# I79_004399, Neural cell adhesion molecule 1 in Cricetulus griseus

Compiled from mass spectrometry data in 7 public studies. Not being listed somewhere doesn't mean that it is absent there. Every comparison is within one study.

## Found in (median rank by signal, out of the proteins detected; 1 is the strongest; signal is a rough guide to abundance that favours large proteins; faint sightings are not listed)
* CHO-K1 cells: no. 700 of 4400 (3 studies, 460 to 760)
* V79 cells: no. 1300 of 2200 (1 study)

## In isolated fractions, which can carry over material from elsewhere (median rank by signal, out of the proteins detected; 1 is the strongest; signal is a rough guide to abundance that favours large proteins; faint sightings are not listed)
* CHO cells, culture medium: no. 120 of 1400 (1 study)
* CHO cells, subcellular fractions pooled: no. 230 of 4600 (1 study)

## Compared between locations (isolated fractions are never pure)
* Cricetulus griseus CHO-K1 cells; small extracellular vesicles vs soluble host cell protein, late death phase: quantified only in HCP late death (n=2)